Mus musculus Mtx1, Metaxin-1 [P47802] (entries 1 to 179 of 359)

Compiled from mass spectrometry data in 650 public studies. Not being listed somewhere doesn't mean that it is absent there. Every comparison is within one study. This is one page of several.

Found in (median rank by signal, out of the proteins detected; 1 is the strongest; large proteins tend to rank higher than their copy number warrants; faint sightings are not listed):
• spinal cord neural stem cells  no. 400 of 5400 (1 study)
• kidney tubules  no. 500 of 6100 (2 studies, 340 to 660)
• CGR8 cells  no. 510 of 6000 (1 study)
• intestinal epithelial cells  no. 770 of 7300 (1 study)
• skeletal muscle fibers  no. 390 of 1800 (1 study)
• adipose tissue  no. 760 of 6500 (1 study)
• primary neurons  no. 980 of 9200 (1 study)
• left ventricle  no. 740 of 4700 (6 studies, 640 to 2000)
• GT1-7 cells  no. 680 of 3700 (1 study)
• brown adipose tissue  no. 690 of 3800 (12 studies, middle half 590 to 810)
• right ventricle  no. 810 of 4800 (4 studies, 680 to 1800)
• stomach  no. 1100 of 7700 (3 studies, 900 to 2200)
• small intestine epithelium  no. 820 of 4200 (2 studies, 600 to 1000)
• J774A.1 cells  no. 1000 of 5900 (1 study)
• late 2-cell embryo  no. 950 of 5200 (2 studies, 870 to 1000)
• late 1-cell embryo  no. 960 of 5200 (2 studies, 870 to 1000)
• soleus muscle  no. 860 of 4200 (7 studies, 270 to 1400)
• gastric epithelial cells  no. 880 of 4400 (1 study)
• MII oocytes  no. 970 of 5200 (3 studies, 890 to 1500)
• kidney  no. 940 of 4800 (26 studies, middle half 890 to 1100)
• large intestine  no. 1200 of 7300 (1 study)
• cancer-associated fibroblasts  no. 1100 of 5500 (1 study)
• BMA3.1A7 cells  no. 1100 of 5500 (1 study)
• glomerulus  no. 950 of 4200 (3 studies, 940 to 1100)
• small intestine  no. 1200 of 6000 (2 studies, 860 to 1500)
• kidney glomerulus  no. 1500 of 8800 (1 study)
• colon epithelium (Mus musculus with Citrobacter rodentium)  no. 1200 of 6300 (1 study)
• C2C12 myotubes  no. 970 of 3800 (3 studies, 900 to 2300)
• hepatocytes  no. 1200 of 5300 (4 studies, 570 to 2100)
• round spermatids  no. 1300 of 6100 (2 studies, 1100 to 1400)
• thalamus  no. 1500 of 8800 (1 study)
• RAW264.7 cells  no. 1200 of 5300 (3 studies, 1100 to 1300)
• MEF cells  no. 1200 of 5100 (1 study)
• diaphragm  no. 1300 of 6100 (1 study)
• distal colon  no. 1300 of 6000 (1 study)
• proximal colon  no. 1300 of 5900 (1 study)
• glomeruli  no. 1700 of 9700 (1 study)
• oocytes  no. 1000 of 3600 (5 studies, 830 to 1700)
• heart  no. 1100 of 3700 (32 studies, middle half 890 to 1300)
• germinal vesicle oocytes  no. 1100 of 3800 (2 studies)
• thoracic aorta  no. 1600 of 7900 (1 study)
• activated splenocytes  no. 1300 of 5000 (1 study)
• primary myoblasts  no. 1300 of 5000 (2 studies, 1200 to 1400)
• cardiac outflow tract  no. 1400 of 6200 (1 study)
• oocytes and preimplantation embryos  no. 930 of 2600 (1 study)
• mIMCD-3 cells  no. 1300 of 5100 (2 studies, 1200 to 1400)
• primary hepatocytes  no. 1300 of 4900 (2 studies, 1200 to 1400)
• BV-2 cells  no. 1400 of 6200 (3 studies, 1100 to 1800)
• jejunum  no. 1500 of 6700 (2 studies, 1400 to 1600)
• gonadal adipose tissue  no. 1500 of 6400 (1 study)
• activated CD4+ T cells  no. 1300 of 4600 (2 studies, 1000 to 1500)
• ileum  no. 1500 of 6100 (1 study)
• Neuro-2a cells  no. 1400 of 5200 (4 studies, 1100 to 1500)
• subcutaneous white adipose tissue  no. 1500 of 6100 (3 studies, 1400 to 1900)
• gonadal white adipocytes  no. 1700 of 7600 (1 study)
• striatum  no. 1500 of 6100 (6 studies, 970 to 3000)
• hepatoma cells  no. 1800 of 8600 (1 study)
• MH22a cells  no. 1500 of 6300 (1 study)
• 4-cell embryo  no. 1200 of 3600 (2 studies, 990 to 1300)
• blastocyst  no. 1300 of 4300 (4 studies, 1100 to 2000)
• left atrium  no. 1400 of 5300 (2 studies, 780 to 2100)
• liver  no. 1400 of 4900 (84 studies, middle half 1100 to 1600)
• right atrium  no. 1500 of 5500 (2 studies, 880 to 2100)
• 8-cell embryo  no. 1200 of 3900 (2 studies, 1000 to 1500)
• T cells  no. 1600 of 6800 (2 studies, 950 to 2300)
• dentate gyrus  no. 1200 of 3800 (2 studies, 520 to 2000)
• bEnd.3 cells  no. 1500 of 5300 (2 studies)
• submandibular gland  no. 1300 of 3900 (1 study)
• cortex  no. 1500 of 5400 (2 studies)
• hypothalamus  no. 1600 of 6200 (6 studies, 1300 to 3500)
• type II pneumocytes  no. 830 of 1600 (1 study)
• cerebellum  no. 1600 of 5700 (8 studies, middle half 1400 to 2000)
• fibroblasts  no. 1700 of 6400 (2 studies, 1600 to 1800)
• N9 microglia  no. 1700 of 6300 (1 study)
• Y1 cells  no. 1200 of 3400 (1 study)
• thymus  no. 1900 of 7800 (3 studies, 1800 to 2000)
• heart infarct border zone  no. 1200 of 2900 (1 study)
• forebrain  no. 1900 of 7600 (1 study)
• splenic red pulp macrophages  no. 1700 of 6400 (1 study)
• RAW264.7 cells (Mus musculus with Streptococcus suis)  no. 1200 of 2800 (1 study)
• hippocampal neurons  no. 1900 of 7300 (2 studies, 1700 to 2000)
• morula  no. 1100 of 2400 (4 studies, 840 to 2200)
• small cell lung cancer cells  no. 1700 of 5700 (1 study)
• pancreas  no. 1900 of 7400 (2 studies, 1500 to 2300)
• cardiomyocytes  no. 1400 of 3900 (2 studies, 770 to 2000)
• hematopoietic progenitor cells  no. 1800 of 6600 (1 study)
• brain  no. 1600 of 5400 (37 studies, middle half 1500 to 2000)
• γδT17 cells  no. 1700 of 6100 (1 study)
• brain endothelial cells  no. 1500 of 4300 (5 studies, 1400 to 1600)
• astrocytes  no. 1800 of 6800 (2 studies, 1500 to 2200)
• pancreatic cancer cells  no. 1900 of 7100 (1 study)
• Hepa 1-6 cells  no. 1800 of 6100 (2 studies, 1600 to 2000)
• circle of Willis  no. 1400 of 4000 (1 study)
• embryo  no. 1700 of 5400 (2 studies, 1100 to 2300)
• kidney cortex  no. 940 of 1700 (1 study)
• intestine  no. 2000 of 7600 (3 studies, 1200 to 2900)
• intestinal organoids  no. 1600 of 4600 (3 studies, 1400 to 1700)
• naive CD4+ T cells  no. 1500 of 4200 (2 studies, 1400 to 1600)
• testis  no. 1700 of 5500 (8 studies, middle half 1500 to 2300)
• T-cell blasts  no. 1500 of 4100 (1 study)
• gastrocnemius muscle  no. 1500 of 4100 (3 studies, 1100 to 2000)
• hippocampus  no. 1500 of 4400 (38 studies, middle half 1200 to 1700)
• pancreatic islets  no. 1800 of 5900 (5 studies, 1500 to 2500)
• immortalized bone marrow-derived macrophages  no. 1700 of 5100 (3 studies, 1200 to 2700)
• forebrain excitatory neurons  no. 1600 of 4700 (1 study)
• NSC-34 cells  no. 1900 of 6300 (1 study)
• LM3 cells  no. 1800 of 5800 (1 study)
• dorsal root ganglion  no. 2100 of 7900 (3 studies, 1700 to 2400)
• leukemia stem cells  no. 1900 of 6100 (2 studies, 1500 to 2200)
• activated B cells  no. 2100 of 7800 (2 studies, 2000 to 2300)
• C2C12 cells  no. 2000 of 7200 (1 study)
• KPK cells  no. 1500 of 3700 (1 study)
• retina  no. 1600 of 4500 (9 studies, middle half 1500 to 2600)
• Ba/F3 cells  no. 1700 of 4900 (3 studies, 1700 to 2100)
• kidney medullary cells  no. 1600 of 4200 (1 study)
• embryonic cerebral cortex  no. 1900 of 6200 (2 studies, 1700 to 2100)
• pancreatic cancer organoids  no. 1800 of 5100 (1 study)
• B16 cells  no. 1900 of 5600 (1 study)
• metaphase II oocytes  no. 1000 of 1600 (1 study)
• embryonic stem cells  no. 1800 of 5000 (23 studies, middle half 1300 to 2300)
• ovary  no. 2100 of 6900 (2 studies, 2000 to 2100)
• mesangial cells  no. 1500 of 3500 (1 study)
• cerebral cortex  no. 1800 of 5000 (13 studies, middle half 1500 to 2200)
• MutuDC cells  no. 2000 of 6400 (1 study)
• IMG microglial cells  no. 2200 of 7700 (2 studies, 2100 to 2300)
• CT26 cells  no. 1200 of 2100 (1 study)
• prefrontal cortex  no. 1900 of 5600 (4 studies, 1300 to 2400)
• osteoclasts  no. 1500 of 3400 (1 study)
• corpus callosum  no. 1800 of 5100 (2 studies, 1400 to 2300)
• subcutaneous adipose tissue  no. 2400 of 8700 (1 study)
• spermatocytes  no. 2100 of 7000 (1 study)
• quadriceps muscle  no. 1600 of 4000 (3 studies, 1300 to 2000)
• muscle stem cells  no. 2000 of 5900 (2 studies, 1900 to 2000)
• sublingual gland  no. 1600 of 3900 (1 study)
• paw skin  no. 2100 of 6900 (2 studies, 2100 to 2200)
• MIN6 cells  no. 1900 of 5600 (2 studies, 1900 to 2000)
• marginal zone B cells  no. 1800 of 4900 (1 study)
• splenic marginal zone B cells  no. 1800 of 4900 (1 study)
• lung fibroblasts  no. 2200 of 7100 (1 study)
• lens  no. 1500 of 3200 (1 study)
• B16-F10 cells  no. 2200 of 7400 (1 study)
• visceral adipose tissue  no. 2400 of 8700 (1 study)
• bone marrow-derived macrophages  no. 2100 of 6200 (8 studies, middle half 2000 to 2600)
• ventral tegmental area  no. 1500 of 3200 (1 study)
• alveolar type 2 cells  no. 1600 of 3700 (1 study)
• cultured microglia  no. 2200 of 7000 (1 study)
• colon epithelial cells  no. 1800 of 4700 (5 studies, 1100 to 2100)
• sperm  no. 1800 of 4200 (3 studies, 1200 to 1800)
• aorta  no. 1800 of 4400 (3 studies, 1100 to 2500)
• iKras PDAC cells  no. 1900 of 5100 (1 study)
• CD4+ T cells  no. 2300 of 7100 (7 studies, 1200 to 3400)
• NCU10K cells  no. 1600 of 3600 (1 study)
• bone marrow-derived dendritic cells  no. 1400 of 2600 (1 study)
• cortical cultures (Mus musculus with Human alphaherpesvirus 1)  no. 1800 of 4100 (1 study)
• neural retina  no. 2200 of 6200 (2 studies, 1600 to 2700)
• NIH-3T3 cells  no. 2000 of 5300 (6 studies, 1100 to 3800)
• reprogrammed hepatocytes  no. 1700 of 3800 (1 study)
• colon  no. 1800 of 4100 (8 studies, middle half 1500 to 2100)
• gastruloids  no. 2000 of 5000 (1 study)
• cortical neurons  no. 2000 of 5500 (7 studies, 1500 to 2800)
• reticulocytes  no. 1200 of 2000 (1 study)
• lymph node T cells  no. 2300 of 7000 (1 study)
• KP-1 cells  no. 1700 of 3600 (1 study)
• CD8+ T cells  no. 2300 of 6700 (11 studies, middle half 1800 to 2700)
• spleen B cells  no. 2200 of 5900 (2 studies, 2100 to 2200)
• 2-cell embryo  no. 1200 of 1800 (2 studies, 990 to 1400)
• LLC cells  no. 2100 of 5500 (1 study)
• skin fibroblasts  no. 2100 of 5400 (1 study)
• aortic root  no. 1400 of 2400 (1 study)
• spleen  no. 2300 of 6600 (11 studies, middle half 2000 to 2500)
• spinal cord macrophages  no. 2600 of 8400 (1 study)
• embryonic fibroblasts  no. 2100 of 5500 (23 studies, middle half 1700 to 2600)
• heart left ventricle  no. 1700 of 3500 (4 studies, 1100 to 2800)
• lung  no. 2200 of 6000 (14 studies, middle half 1600 to 2600)
• AML12 cells  no. 1800 of 4100 (3 studies, 1800 to 1900)
• skeletal muscle  no. 1700 of 3500 (12 studies, middle half 1300 to 1900)
• Th2 cells  no. 2400 of 7200 (2 studies, 2400 to 2500)
• E0771 cells  no. 2200 of 6000 (1 study)
• sciatic nerve  no. 2400 of 7000 (3 studies, 2200 to 2500)